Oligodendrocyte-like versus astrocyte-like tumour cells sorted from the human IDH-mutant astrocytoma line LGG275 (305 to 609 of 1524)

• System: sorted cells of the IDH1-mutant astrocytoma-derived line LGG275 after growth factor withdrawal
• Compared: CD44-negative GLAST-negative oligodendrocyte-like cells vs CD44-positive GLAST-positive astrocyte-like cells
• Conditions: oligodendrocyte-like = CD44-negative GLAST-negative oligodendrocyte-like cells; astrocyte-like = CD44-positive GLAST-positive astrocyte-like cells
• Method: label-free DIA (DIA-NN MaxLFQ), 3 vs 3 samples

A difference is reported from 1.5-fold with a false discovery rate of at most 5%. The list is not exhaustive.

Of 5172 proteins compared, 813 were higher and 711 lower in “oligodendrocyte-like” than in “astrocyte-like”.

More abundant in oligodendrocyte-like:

| symbol | accession | protein | fold change | q |
| --- | --- | --- | --- | --- |
| FUS | P35637 | RNA-binding protein FUS | 2.2x | 0.0006 |
| XRCC1 | P18887 | DNA repair protein XRCC1 | 2.2x | 0.0006 |
| BCAR1 | P56945 | Breast cancer anti-estrogen resistance protein 1 | 2.2x | 0.0008 |
| RCC2 | Q9P258 | Protein RCC2 | 2.2x | 0.002 |
| MSH3 | P20585 | DNA mismatch repair protein Msh3 | 2.2x | 0.003 |
| UBTF | P17480 | Nucleolar transcription factor 1 | 2.2x | 0.001 |
| SUMO2 | P61956 | Small ubiquitin-related modifier 2 | 2.2x | 0.0007 |
| ZEB2 | O60315 | Zinc finger E-box-binding homeobox 2 | 2.2x | 0.003 |
| MORC3 | Q14149 | MORC family CW-type zinc finger protein 3 | 2.2x | 0.002 |
| LUC7L2 | Q9Y383 | Putative RNA-binding protein Luc7-like 2 | 2.2x | 0.0007 |
| H1-2 | P16403 | Histone H1.2 | 2.2x | 0.03 |
| SSRP1 | Q08945 | FACT complex subunit SSRP1 | 2.2x | 0.0008 |
| CMSS1 | Q9BQ75 | Protein CMSS1 | 2.2x | 0.003 |
| STAT5B | P51692 | Signal transducer and activator of transcription 5B | 2.2x | 0.001 |
| LIG3 | P49916 | DNA ligase 3 | 2.1x | 0.001 |
| CCDC82 | Q8N4S0 | Coiled-coil domain-containing protein 82 | 2.1x | 0.02 |
| USP27X/USP22 | A6NNY8 | Ubiquitin carboxyl-terminal hydrolase 27 | 2.1x | 0.003 |
| CTBP2 | P56545 | C-terminal-binding protein 2 | 2.1x | 0.001 |
| NRF1 | Q16656 | Nuclear respiratory factor 1 | 2.1x | 0.0008 |
| CDK11B | P21127 | Cyclin-dependent kinase 11B | 2.1x | 0.0009 |
| TMPO | P42166 | Lamina-associated polypeptide 2, isoform alpha | 2.1x | 0.001 |
| CBX3 | Q13185 | Chromobox protein homolog 3 | 2.1x | 0.0008 |
| RBBP5 | Q15291 | Retinoblastoma-binding protein 5 | 2.1x | 0.001 |
| ATF7IP | Q6VMQ6 | Activating transcription factor 7-interacting protein 1 | 2.1x | 0.008 |
| ZNF462 | Q96JM2 | Zinc finger protein 462 | 2.1x | 0.009 |
| RFX1 | P22670 | MHC class II regulatory factor RFX1 | 2.1x | 0.02 |
| CDK7 | P50613 | Cyclin-dependent kinase 7 | 2.1x | 0.002 |
| CDC40 | O60508 | Pre-mRNA-processing factor 17 | 2.1x | 0.002 |
| RBM15B | Q8NDT2 | Putative RNA-binding protein 15B | 2.1x | 0.008 |
| EXOSC5 | Q9NQT4 | Exosome complex component RRP46 | 2.1x | 0.002 |
| EBF1 | Q9UH73 | Transcription factor COE1 | 2.1x | 0.008 |
| NSMCE2 | Q96MF7 | E3 SUMO-protein ligase NSE2 | 2.1x | 0.02 |
| RNASEH2C | Q8TDP1 | Ribonuclease H2 subunit C | 2.1x | 0.01 |
| PHC2 | Q8IXK0 | Polyhomeotic-like protein 2 | 2.1x | 0.002 |
| ORC5 | O43913 | Origin recognition complex subunit 5 | 2.1x | 0.007 |
| SMARCA2 | P51531 | SWI/SNF-related matrix-associated actin-dependent regulator of chromatin subfamily A member 2 | 2.1x | 0.002 |
| SMARCAD1 | Q9H4L7 | SWI/SNF-related matrix-associated actin-dependent regulator of chromatin subfamily A containing DEAD/H box 1 | 2.1x | 0.002 |
| TIA1 | P31483 | Cytotoxic granule associated RNA binding protein TIA1 | 2.1x | 0.0008 |
| MAML2 | Q8IZL2 | Mastermind-like protein 2 | 2.1x | 0.004 |
| NUMA1 | Q14980 | Nuclear mitotic apparatus protein 1 | 2.1x | 0.01 |
| ZNF316 | A6NFI3 | Zinc finger protein 316 | 2.1x | 0.003 |
| PAK1IP1 | Q9NWT1 | p21-activated protein kinase-interacting protein 1 | 2.1x | 0.02 |
| HDGFL3 | Q9Y3E1 | Hepatoma-derived growth factor-related protein 3 | 2.1x | 0.0006 |
| RBM3 | P98179 | RNA-binding protein 3 | 2.1x | 0.005 |
| BUB3 | O43684 | Mitotic checkpoint protein BUB3 | 2.1x | 0.0006 |
| UIMC1 | Q96RL1 | BRCA1-A complex subunit RAP80 | 2.1x | 0.02 |
| KDM1A | O60341 | Lysine-specific histone demethylase 1A | 2.1x | 0.0009 |
| PAPOLA | P51003 | Poly(A) polymerase alpha | 2.1x | 0.0007 |
| HOMER3 | Q9NSC5 | Homer protein homolog 3 | 2.1x | 0.0007 |
| BRD3 | Q15059 | Bromodomain-containing protein 3 | 2.1x | 0.0008 |
| TRIR | Q9BQ61 | Telomerase RNA component interacting RNase | 2x | 0.001 |
| H4C1 | P62805 | Histone H4 | 2x | 0.002 |
| EXOSC2 | Q13868 | Exosome complex component RRP4 | 2x | 0.002 |
| SUPT16H | Q9Y5B9 | FACT complex subunit SPT16 | 2x | 0.0007 |
| ZMIZ1 | Q9ULJ6 | Zinc finger MIZ domain-containing protein 1 | 2x | 0.005 |
| ZNF132 | P52740 | Zinc finger protein 132 | 2x | 0.0007 |
| H2AX | P16104 | Histone H2AX | 2x | 0.002 |
| SRSF11 | Q05519 | Serine/arginine-rich splicing factor 11 | 2x | 0.001 |
| MED1 | Q15648 | Mediator of RNA polymerase II transcription subunit 1 | 2x | 0.005 |
| DDX47 | Q9H0S4 | Probable ATP-dependent RNA helicase DDX47 | 2x | 0.007 |
| SOX9 | P48436 | Transcription factor SOX-9 | 2x | 0.0008 |
| DNAJC17 | Q9NVM6 | DnaJ homolog subfamily C member 17 | 2x | 0.002 |
| PDS5A | Q29RF7 | Sister chromatid cohesion protein PDS5 homolog A | 2x | 0.002 |
| RBM4 | Q9BWF3 | RNA-binding protein 4 | 2x | 0.002 |
| PPIL4 | Q8WUA2 | Peptidyl-prolyl cis-trans isomerase-like 4 | 2x | 0.002 |
| KDM4D | Q6B0I6 | Lysine-specific demethylase 4D | 2x | 0.004 |
| U2AF2 | P26368 | Splicing factor U2AF 65 kDa subunit | 2x | 0.001 |
| C5orf24 | Q7Z6I8 | UPF0461 protein C5orf24 | 2x | 0.003 |
| H2BC11 | P06899 | Histone H2B type 1-J | 2x | 0.002 |
| PHF12 | Q96QT6 | PHD finger protein 12 | 2x | 0.03 |
| CREB1 | P16220 | Cyclic AMP-responsive element-binding protein 1 | 2x | 0.001 |
| H2BC5 | P58876 | Histone H2B type 1-D | 2x | 0.001 |
| PACC1 | Q9H813 | Proton-activated chloride channel | 2x | 0.003 |
| ZNF207 | O43670 | BUB3-interacting and GLEBS motif-containing protein ZNF207 | 2x | 0.0006 |
| DAZAP1 | Q96EP5 | DAZ-associated protein 1 | 2x | 0.0008 |
| PRIM1 | P49642 | DNA primase small subunit | 2x | 0.03 |
| SH3D19 | Q5HYK7 | SH3 domain-containing protein 19 | 2x | 0.007 |
| PPWD1 | Q96BP3 | Peptidylprolyl isomerase domain and WD repeat-containing protein 1 | 2x | 0.0009 |
| EXOSC10 | Q01780 | Exosome complex component 10 | 2x | 0.001 |
| DBR1 | Q9UK59 | Lariat debranching enzyme | 2x | 0.002 |
| DHX8 | Q14562 | ATP-dependent RNA helicase DHX8 | 2x | 0.01 |
| MPG | P29372 | DNA-3-methyladenine glycosylase | 2x | 0.0007 |
| COLGALT2 | Q8IYK4 | Procollagen galactosyltransferase 2 | 2x | 0.004 |
| UBE2I | P63279 | SUMO-conjugating enzyme UBC9 | 2x | 0.003 |
| NUDT21 | O43809 | Cleavage and polyadenylation specificity factor subunit 5 | 2x | 0.0008 |
| NSL1 | Q96IY1 | Kinetochore-associated protein NSL1 homolog | 2x | 0.006 |
| CORO7 | P57737 | Coronin-7 | 2x | 0.0009 |
| HNRNPH3 | P31942 | Heterogeneous nuclear ribonucleoprotein H3 | 2x | 0.002 |
| P2RX7 | Q99572 | P2X purinoceptor 7 | 2x | 0.02 |
| H3-3A | P84243 | Histone H3.3 | 2x | 0.003 |
| GNE | Q9Y223 | Bifunctional UDP-N-acetylglucosamine 2-epimerase/N-acetylmannosamine kinase | 2x | 0.0009 |
| DDX18 | Q9NVP1 | ATP-dependent RNA helicase DDX18 | 2x | 0.004 |
| MRE11 | P49959 | Double-strand break repair protein MRE11 | 2x | 0.0009 |
| SCAF4 | O95104 | SR-related and CTD-associated factor 4 | 2x | 0.003 |
| PARP1 | P09874 | Poly [ADP-ribose] polymerase 1 | 2x | 0.0009 |
| MCM5 | P33992 | DNA replication licensing factor MCM5 | 2x | 0.007 |
| ORC2 | Q13416 | Origin recognition complex subunit 2 | 2x | 0.005 |
| NOVA1 | P51513 | RNA-binding protein Nova-1 | 2x | 0.0009 |
| GLCCI1 | Q86VQ1 | Glucocorticoid-induced transcript 1 protein | 2x | 0.02 |
| ACLY | P53396 | ATP-citrate synthase | 2x | 0.003 |
| GPALPP1 | Q8IXQ4 | GPALPP motifs-containing protein 1 | 2x | 0.006 |
| DIS3 | Q9Y2L1 | Exosome complex exonuclease RRP44 | 2x | 0.002 |
| SRSF3 | P84103 | Serine/arginine-rich splicing factor 3 | 2x | 0.0007 |
| ORC3 | Q9UBD5 | Origin recognition complex subunit 3 | 1.9x | 0.006 |
| RPRD1B | Q9NQG5 | Regulation of nuclear pre-mRNA domain-containing protein 1B | 1.9x | 0.0008 |
| LMNB1 | P20700 | Lamin-B1 | 1.9x | 0.002 |
| LUC7L3 | O95232 | Luc7-like protein 3 | 1.9x | 0.0008 |
| SRSF2 | Q01130 | Serine/arginine-rich splicing factor 2 | 1.9x | 0.001 |
| KDM5B | Q9UGL1 | Lysine-specific demethylase 5B | 1.9x | 0.02 |
| WAC | Q9BTA9 | WW domain-containing adapter protein with coiled-coil | 1.9x | 0.006 |
| SIN3A | Q96ST3 | Paired amphipathic helix protein Sin3a | 1.9x | 0.002 |
| HDAC2 | Q92769 | Histone deacetylase 2 | 1.9x | 0.0008 |
| MCM7 | P33993 | DNA replication licensing factor MCM7 | 1.9x | 0.01 |
| EMG1 | Q92979 | Ribosomal RNA small subunit methyltransferase NEP1 | 1.9x | 0.01 |
| GPATCH8 | Q9UKJ3 | G patch domain-containing protein 8 | 1.9x | 0.04 |
| SNRPA | P09012 | U1 small nuclear ribonucleoprotein A | 1.9x | 0.001 |
| DDX39B | Q13838 | Spliceosome RNA helicase DDX39B | 1.9x | 0.007 |
| SMC6 | Q96SB8 | Structural maintenance of chromosomes protein 6 | 1.9x | 0.003 |
| RNASEH2A | O75792 | Ribonuclease H2 subunit A | 1.9x | 0.003 |
| DCP1A | Q9NPI6 | mRNA-decapping enzyme 1A | 1.9x | 0.006 |
| ARID2 | Q68CP9 | AT-rich interactive domain-containing protein 2 | 1.9x | 0.01 |
| NCBP3 | Q53F19 | Nuclear cap-binding protein subunit 3 | 1.9x | 0.001 |
| MAU2 | Q9Y6X3 | MAU2 chromatid cohesion factor homolog | 1.9x | 0.009 |
| YJU2 | Q9BW85 | Splicing factor YJU2 | 1.9x | 0.003 |
| NCL | P19338 | Nucleolin | 1.9x | 0.0008 |
| LUC7L | Q9NQ29 | Putative RNA-binding protein Luc7-like 1 | 1.9x | 0.0008 |
| SAP130 | Q9H0E3 | Histone deacetylase complex subunit SAP130 | 1.9x | 0.002 |
| NELFB | Q8WX92 | Negative elongation factor B | 1.9x | 0.0009 |
| CRNKL1 | Q9BZJ0 | Crooked neck-like protein 1 | 1.9x | 0.009 |
| RNF123 | Q5XPI4 | E3 ubiquitin-protein ligase RNF123 | 1.9x | 0.002 |
| PIAS1 | O75925 | E3 SUMO-protein ligase PIAS1 | 1.9x | 0.003 |
| HTATSF1 | O43719 | 17S U2 SnRNP complex component HTATSF1 | 1.9x | 0.002 |
| DDX46 | Q7L014 | Probable ATP-dependent RNA helicase DDX46 | 1.9x | 0.002 |
| NELFE | P18615 | Negative elongation factor E | 1.9x | 0.002 |
| SFPQ | P23246 | Splicing factor, proline- and glutamine-rich | 1.9x | 0.003 |
| RBM12 | Q9NTZ6 | RNA-binding protein 12 | 1.9x | 0.0009 |
| NCBP2 | P52298 | Nuclear cap-binding protein subunit 2 | 1.9x | 0.0009 |
| RNMT | O43148 | mRNA cap guanine-N(7) methyltransferase | 1.9x | 0.002 |
| DIMT1 | Q9UNQ2 | Dimethyladenosine transferase | 1.9x | 0.002 |
| MED12 | Q93074 | Mediator of RNA polymerase II transcription subunit 12 | 1.9x | 0.02 |
| DUS3L | Q96G46 | tRNA-dihydrouridine(47) synthase [NAD(P)(+)]-like | 1.9x | 0.002 |
| SRSF1 | Q07955 | Serine/arginine-rich splicing factor 1 | 1.9x | 0.001 |
| APTX | Q7Z2E3 | Aprataxin | 1.9x | 0.007 |
| LBR | Q14739 | Delta(14)-sterol reductase LBR | 1.9x | 0.002 |
| ANP32E | Q9BTT0 | Acidic leucine-rich nuclear phosphoprotein 32 family member E | 1.9x | 0.008 |
| RTF1 | Q92541 | RNA polymerase-associated protein RTF1 homolog | 1.9x | 0.001 |
| BMI1 | P35226 | Polycomb complex protein BMI-1 | 1.9x | 0.006 |
| MRGBP | Q9NV56 | MRG/MORF4L-binding protein | 1.9x | 0.004 |
| SMARCE1 | Q969G3 | SWI/SNF-related matrix-associated actin-dependent regulator of chromatin subfamily E member 1 | 1.9x | 0.002 |
| GTF3C4 | Q9UKN8 | General transcription factor 3C polypeptide 4 | 1.9x | 0.003 |
| H3-7 | Q5TEC6 | Histone H3-7 | 1.9x | 0.002 |
| PDS5B | Q9NTI5 | Sister chromatid cohesion protein PDS5 homolog B | 1.9x | 0.005 |
| STAG2 | Q8N3U4 | Cohesin subunit SA-2 | 1.9x | 0.002 |

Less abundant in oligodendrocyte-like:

| gene | protein id | protein | fold change | q |
| --- | --- | --- | --- | --- |
| CROT | Q9UKG9 | Peroxisomal carnitine O-octanoyltransferase | 2.8x | 0.002 |
| IRAK1 | P51617 | Interleukin-1 receptor-associated kinase 1 | 2.8x | 0.002 |
| CELSR2 | Q9HCU4 | Cadherin EGF LAG seven-pass G-type receptor 2 | 2.8x | 0.004 |
| EXTL2 | Q9UBQ6 | Exostosin-like 2 | 2.8x | 0.003 |
| REEP5 | Q00765 | Receptor expression-enhancing protein 5 | 2.8x | 0.0008 |
| REEP2 | Q9BRK0 | Receptor expression-enhancing protein 2 | 2.8x | 0.004 |
| ICMT | O60725 | Protein-S-isoprenylcysteine O-methyltransferase | 2.8x | 0.0006 |
| SLC15A2 | Q16348 | Solute carrier family 15 member 2 | 2.8x | 0.0008 |
| CAP2 | P40123 | Adenylyl cyclase-associated protein 2 | 2.8x | 0.0006 |
| VWA5A | O00534 | von Willebrand factor A domain-containing protein 5A | 2.7x | 0.009 |
| ASNS | P08243 | Asparagine synthetase [glutamine-hydrolyzing] | 2.7x | 0.02 |
| CALD1 | Q05682 | Caldesmon | 2.7x | 0.0006 |
| SH3BGRL3 | Q9H299 | SH3 domain-binding glutamic acid-rich-like protein 3 | 2.7x | 0.005 |
| BMP7 | P18075 | Bone morphogenetic protein 7 | 2.7x | 0.0008 |
| TMEM231 | Q9H6L2 | Transmembrane protein 231 | 2.7x | 0.003 |
| PEA15 | Q15121 | Astrocytic phosphoprotein PEA-15 | 2.7x | 0.04 |
| NIBAN2 | Q96TA1 | Protein Niban 2 | 2.7x | 0.002 |
| TMEM63A | O94886 | Mechanosensitive cation channel TMEM63A | 2.7x | 0.0008 |
| KIF5A | Q12840 | Kinesin heavy chain isoform 5A | 2.7x | 0.01 |
| SFXN5 | Q8TD22 | Sideroflexin-5 | 2.6x | 0.0004 |
| FLNC | Q14315 | Filamin-C | 2.6x | 0.003 |
| ISYNA1 | Q9NPH2 | Inositol-3-phosphate synthase 1 | 2.6x | 0.002 |
| SLC12A2 | P55011 | Solute carrier family 12 member 2 | 2.6x | 0.003 |
| TMUB1 | Q9BVT8 | Transmembrane and ubiquitin-like domain-containing protein 1 | 2.6x | 0.002 |
| FTH1 | P02794 | Ferritin heavy chain | 2.6x | 0.0006 |
| ARMC9 | Q7Z3E5 | LisH domain-containing protein ARMC9 | 2.6x | 0.008 |
| ACAA1 | P09110 | 3-ketoacyl-CoA thiolase, peroxisomal | 2.6x | 0.0006 |
| ABR | Q12979 | Active breakpoint cluster region-related protein | 2.6x | 0.0007 |
| ITPKB | P27987 | Inositol-trisphosphate 3-kinase B | 2.6x | 0.003 |
| CARMIL1 | Q5VZK9 | F-actin-uncapping protein LRRC16A | 2.6x | 0.0009 |
| MIF | P14174 | Macrophage migration inhibitory factor | 2.6x | 0.03 |
| HEATR5A | Q86XA9 | HEAT repeat-containing protein 5A | 2.6x | 0.003 |
| RGS6 | P49758 | Regulator of G-protein signaling 6 | 2.5x | 0.001 |
| ITPR2 | Q14571 | Inositol 1,4,5-trisphosphate-gated calcium channel ITPR2 | 2.5x | 0.0008 |
| DMD | P11532 | Dystrophin | 2.5x | 0.002 |
| AHCYL2 | Q96HN2 | Adenosylhomocysteinase 3 | 2.5x | 0.0003 |
| SLC23A2 | Q9UGH3 | Solute carrier family 23 member 2 | 2.5x | 0.001 |
| PXMP2 | Q9NR77 | Peroxisomal membrane protein 2 | 2.5x | 0.0006 |
| KIAA0513 | O60268 | Uncharacterized protein KIAA0513 | 2.5x | 0.0007 |
| EPHA3 | P29320 | Ephrin type-A receptor 3 | 2.5x | 0.0007 |
| FEZ1 | Q99689 | Fasciculation and elongation protein zeta-1 | 2.5x | 0.006 |
| LIPA | P38571 | Lysosomal acid lipase/cholesteryl ester hydrolase | 2.5x | 0.0005 |
| APP | P05067 | Amyloid-beta precursor protein | 2.5x | 0.0008 |
| SNCAIP | Q9Y6H5 | Synphilin-1 | 2.5x | 0.002 |
| ANXA1 | P04083 | Annexin A1 | 2.5x | 0.003 |
| NME3 | Q13232 | Nucleoside diphosphate kinase 3 | 2.5x | 0.001 |
| TECPR2 | O15040 | Tectonin beta-propeller repeat-containing protein 2 | 2.5x | 0.001 |
| B2M | P61769 | Beta-2-microglobulin | 2.5x | 0.01 |
| EPS15 | P42566 | Epidermal growth factor receptor substrate 15 | 2.5x | 0.0006 |
| CPNE4 | Q96A23 | Copine-4 | 2.5x | 0.006 |
| FUT8 | Q9BYC5 | Alpha-(1,6)-fucosyltransferase | 2.5x | 0.01 |
| EZR | P15311 | Ezrin | 2.5x | 0.003 |
| ITPRID2 | P28290 | Protein ITPRID2 | 2.5x | 0.002 |
| ITGA2 | P17301 | Integrin alpha-2 | 2.4x | 0.0006 |
| ACYP2 | P14621 | Acylphosphatase-2 | 2.4x | 0.002 |
| TMEM205 | Q6UW68 | Transmembrane protein 205 | 2.4x | 0.0009 |
| ITPR3 | Q14573 | Inositol 1,4,5-trisphosphate-gated calcium channel ITPR3 | 2.4x | 0.007 |
| GJA1 | P17302 | Gap junction alpha-1 protein | 2.4x | 0.009 |
| KCNIP1 | Q9NZI2 | A-type potassium channel modulatory protein KCNIP1 | 2.4x | 0.02 |
| CYB5A | P00167 | Cytochrome b5 | 2.4x | 0.02 |
| VIM | P08670 | Vimentin | 2.4x | 0.001 |
| EYA4 | O95677 | Protein phosphatase EYA4 | 2.4x | 0.008 |
| GPT2 | Q8TD30 | Alanine aminotransferase 2 | 2.4x | 0.0006 |
| COL6A1 | P12109 | Collagen alpha-1(VI) chain | 2.4x | 0.002 |
| CA12 | O43570 | Carbonic anhydrase 12 | 2.4x | 0.009 |
| MCL1 | Q07820 | Induced myeloid leukemia cell differentiation protein Mcl-1 | 2.4x | 0.003 |
| NES | P48681 | Nestin | 2.4x | 0.003 |
| PHKB | Q93100 | Phosphorylase b kinase regulatory subunit beta | 2.4x | 0.004 |
| ACBD5 | Q5T8D3 | Acyl-CoA-binding domain-containing protein 5 | 2.4x | 0.0005 |
| OPTN | Q96CV9 | Optineurin | 2.4x | 0.005 |
| ENAH | Q8N8S7 | Protein enabled homolog | 2.4x | 0.01 |
| LHPP | Q9H008 | Phospholysine phosphohistidine inorganic pyrophosphate phosphatase | 2.4x | 0.004 |
| ACSF2 | Q96CM8 | Medium-chain acyl-CoA ligase ACSF2, mitochondrial | 2.3x | 0.0005 |
| ABCA1 | O95477 | Phospholipid-transporting ATPase ABCA1 | 2.3x | 0.008 |
| FAH | P16930 | Fumarylacetoacetase | 2.3x | 0.003 |
| TMEM120A | Q9BXJ8 | Transmembrane protein 120A | 2.3x | 0.001 |
| BPGM | P07738 | Bisphosphoglycerate mutase | 2.3x | 0.004 |
| CST3 | P01034 | Cystatin-C | 2.3x | 0.003 |
| TNKS1BP1 | Q9C0C2 | 182 kDa tankyrase-1-binding protein | 2.3x | 0.0009 |
| CAMK2G | Q13555 | Calcium/calmodulin-dependent protein kinase type II subunit gamma | 2.3x | 0.001 |
| PC | P11498 | Pyruvate carboxylase, mitochondrial | 2.3x | 0.0005 |
| IFIT1 | P09914 | Antiviral innate immune response effector IFIT1 | 2.3x | 0.001 |
| ATP1A1 | P05023 | Sodium/potassium-transporting ATPase subunit alpha-1 | 2.3x | 0.0008 |
| TNC | P24821 | Tenascin | 2.3x | 0.01 |
| RTL8A | Q9BWD3 | Retrotransposon Gag-like protein 8A | 2.3x | 0.008 |
| WWOX | Q9NZC7 | WW domain-containing oxidoreductase | 2.3x | 0.005 |
| LTBP3 | Q9NS15 | Latent-transforming growth factor beta-binding protein 3 | 2.3x | 0.002 |
| PLCB1 | Q9NQ66 | 1-phosphatidylinositol 4,5-bisphosphate phosphodiesterase beta-1 | 2.3x | 0.003 |
| TCTN3 | Q6NUS6 | Tectonic-3 | 2.3x | 0.01 |
| PNPLA6 | Q8IY17 | Patatin-like phospholipase domain-containing protein 6 | 2.3x | 0.001 |
| CRACD | Q6ZU35 | Capping protein-inhibiting regulator of actin dynamics | 2.3x | 0.02 |
| SYNGR3 | O43761 | Synaptogyrin-3 | 2.3x | 0.02 |
| G6PD | P11413 | Glucose-6-phosphate 1-dehydrogenase | 2.3x | 0.0008 |
| PAFAH2 | Q99487 | Platelet-activating factor acetylhydrolase 2, cytoplasmic | 2.3x | 0.009 |
| RNF170 | Q96K19 | E3 ubiquitin-protein ligase RNF170 | 2.3x | 0.001 |
| KIDINS220 | Q9ULH0 | Kinase D-interacting substrate of 220 kDa | 2.2x | 0.001 |
| LAMB1 | P07942 | Laminin subunit beta-1 | 2.2x | 0.04 |
| WIPF2 | Q8TF74 | WAS/WASL-interacting protein family member 2 | 2.2x | 0.001 |
| ACOX3 | O15254 | Peroxisomal acyl-coenzyme A oxidase 3 | 2.2x | 0.0008 |
| CAMK2D | Q13557 | Calcium/calmodulin-dependent protein kinase type II subunit delta | 2.2x | 0.0009 |
| CTH | P32929 | Cystathionine gamma-lyase | 2.2x | 0.005 |
| UAP1L1 | Q3KQV9 | UDP-N-acetylhexosamine pyrophosphorylase-like protein 1 | 2.2x | 0.003 |
| HLA-C | P10321 | HLA class I histocompatibility antigen, C alpha chain | 2.2x | 0.008 |
| ACOX1 | Q15067 | Peroxisomal acyl-coenzyme A oxidase 1 | 2.2x | 0.001 |
| FAR1 | Q8WVX9 | Fatty acyl-CoA reductase 1 | 2.2x | 0.002 |
| HLA-B | P01889 | HLA class I histocompatibility antigen, B alpha chain | 2.2x | 0.02 |
| FBH1 | Q8NFZ0 | F-box DNA helicase 1 | 2.2x | 0.006 |
| PAG1 | Q9NWQ8 | Phosphoprotein associated with glycosphingolipid-enriched microdomains 1 | 2.2x | 0.0006 |
| TLN2 | Q9Y4G6 | Talin-2 | 2.2x | 0.0008 |
| RRAS | P10301 | Ras-related protein R-Ras | 2.2x | 0.002 |
| KSR1 | Q8IVT5 | Kinase suppressor of Ras 1 | 2.2x | 0.003 |
| AIG1 | Q9NVV5 | Androgen-induced gene 1 protein | 2.2x | 0.003 |
| PALS1 | Q8N3R9 | Protein PALS1 | 2.2x | 0.004 |
| CTNND2 | Q9UQB3 | Catenin delta-2 | 2.2x | 0.001 |
| TFRC | P02786 | Transferrin receptor protein 1 | 2.2x | 0.003 |
| ALDOC | P09972 | Fructose-bisphosphate aldolase C | 2.2x | 0.01 |
| GNAI2 | P04899 | Guanine nucleotide-binding protein G(i) subunit alpha-2 | 2.2x | 0.0008 |
| RAB30 | Q15771 | Ras-related protein Rab-30 | 2.2x | 0.002 |
| DNAH12 | Q6ZR08 | Dynein axonemal heavy chain 12 | 2.2x | 0.03 |
| TSPAN7 | P41732 | Tetraspanin-7 | 2.2x | 0.02 |
| UBASH3B | Q8TF42 | Ubiquitin-associated and SH3 domain-containing protein B | 2.2x | 0.008 |
| FSCN1 | Q16658 | Fascin | 2.2x | 0.01 |
| SLC38A10 | Q9HBR0 | Solute carrier family 38 member 10 | 2.2x | 0.002 |
| MVP | Q14764 | Major vault protein | 2.2x | 0.02 |
| SARAF | Q96BY9 | Store-operated calcium entry-associated regulatory factor | 2.2x | 0.008 |
| C2orf72 | A6NCS6 | Uncharacterized protein C2orf72 | 2.2x | 0.002 |
| ZFYVE21 | Q9BQ24 | Zinc finger FYVE domain-containing protein 21 | 2.2x | 0.01 |
| DAB2IP | Q5VWQ8 | Disabled homolog 2-interacting protein | 2.1x | 0.01 |
| MAOA | P21397 | Amine oxidase [flavin-containing] A | 2.1x | 0.0008 |
| ALDH5A1 | P51649 | Succinate-semialdehyde dehydrogenase, mitochondrial | 2.1x | 0.0007 |
| MVK | Q03426 | Mevalonate kinase | 2.1x | 0.009 |
| BAG3 | O95817 | BAG family molecular chaperone regulator 3 | 2.1x | 0.002 |
| SLC2A1 | P11166 | Solute carrier family 2, facilitated glucose transporter member 1 | 2.1x | 0.01 |
| RFX2 | P48378 | DNA-binding protein RFX2 | 2.1x | 0.02 |
| HACD2 | Q6Y1H2 | Very-long-chain (3R)-3-hydroxyacyl-CoA dehydratase 2 | 2.1x | 0.0006 |
| MYH14 | Q7Z406 | Myosin-14 | 2.1x | 0.008 |
| CALB1 | P05937 | Calbindin | 2.1x | 0.04 |
| SBF1 | O95248 | Myotubularin-related protein 5 | 2.1x | 0.03 |
| CLPTM1 | O96005 | Putative lipid scramblase CLPTM1 | 2.1x | 0.002 |
| TTYH3 | Q9C0H2 | Protein tweety homolog 3 | 2.1x | 0.003 |
| TPPP | O94811 | Tubulin polymerization-promoting protein | 2.1x | 0.001 |
| ANK2 | Q01484 | Ankyrin-2 | 2.1x | 0.0007 |
| PIK3C2A | O00443 | Phosphatidylinositol 4-phosphate 3-kinase C2 domain-containing subunit alpha | 2.1x | 0.003 |
| MVD | P53602 | Diphosphomevalonate decarboxylase | 2.1x | 0.02 |
| CLYBL | Q8N0X4 | Citramalyl-CoA lyase, mitochondrial | 2.1x | 0.004 |
| FADS2 | O95864 | Acyl-CoA 6-desaturase | 2.1x | 0.002 |
| SPECC1 | Q5M775 | Cytospin-B | 2.1x | 0.002 |
| TMOD3 | Q9NYL9 | Tropomodulin-3 | 2.1x | 0.004 |
| MOCS2 | O96007 | Molybdopterin synthase catalytic subunit | 2.1x | 0.001 |
| KIF7 | Q2M1P5 | Kinesin-like protein KIF7 | 2.1x | 0.002 |
| PEX11G | Q96HA9 | Peroxisomal membrane protein 11C | 2.1x | 0.006 |
| LONP2 | Q86WA8 | Lon protease homolog 2, peroxisomal | 2.1x | 0.002 |